Rattus norvegicus Apoc2 – Apolipoprotein C-II

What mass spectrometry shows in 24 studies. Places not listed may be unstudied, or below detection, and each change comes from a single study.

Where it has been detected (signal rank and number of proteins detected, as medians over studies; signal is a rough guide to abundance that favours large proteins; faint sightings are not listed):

• blood plasma [rank 67 of 230 (3 studies, 33 to 99)]
• blood [rank 230 of 1400 (1 study)]
• lung [rank 1400 of 7600 (2 studies, 1200 to 1700)]
• left atrium [rank 1500 of 5600 (1 study)]
• right atrium [rank 1500 of 5700 (1 study)]
• heart [rank 1600 of 4500 (6 studies, 920 to 3200)]
• liver [rank 1400 of 3500 (6 studies, 1100 to 2500)]
• left ventricle [rank 1800 of 5400 (1 study)]
• right ventricle [rank 2000 of 5300 (1 study)]
• kidney [rank 2700 of 6500 (2 studies, 2000 to 3400)]
• heart left ventricle [rank 2000 of 3600 (2 studies, 1800 to 2300)]
• medial prefrontal cortex [rank 2400 of 4500 (1 study)]

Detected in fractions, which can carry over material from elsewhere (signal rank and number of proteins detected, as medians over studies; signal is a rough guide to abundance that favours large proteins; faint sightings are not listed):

• blood plasma, depleted of abundant proteins [rank 35 of 2900 (2 studies, 12 to 58)]

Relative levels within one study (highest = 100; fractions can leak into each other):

• lung 100, kidney 22, testis 8

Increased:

• doxorubicin vs saline [hearts of young Sprague-Dawley rats, males and females pooled]: 1.6× (n=6)
• 4 h after 13.5 min ischemia-reperfusion vs early time point, without preconditioning [left ventricular myocardium of adult male Sprague-Dawley rats]: 2.6× (n=8)
• ZSF1 obese HFpEF vs WKY control [liver of rats]: 3.8× (n=5)
• 3 h after oleic acid vs before treatment [lung tissue of rats]: 5.4× (n=3)
• 6 h after oleic acid vs before treatment [lung tissue of rats]: 1.9× (n=3)

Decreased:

• Walker 256 tumour-bearing vs healthy control, both sedentary [blood serum of adult rats]: 1.6× (n=5)
• ischemic preconditioning vs no preconditioning, 4 h after reperfusion from 13.5 min ischemia [left ventricular myocardium of adult male Sprague-Dawley rats]: 1.8× (n=8)

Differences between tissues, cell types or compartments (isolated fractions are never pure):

• defect callus with scaffold vs contralateral bone, non-diabetic rats, 21 days [femoral bone tissue of rats]: 1.9× lower (n=4)
• lung vs kidney [Rattus norvegicus]: 4× higher (n=4)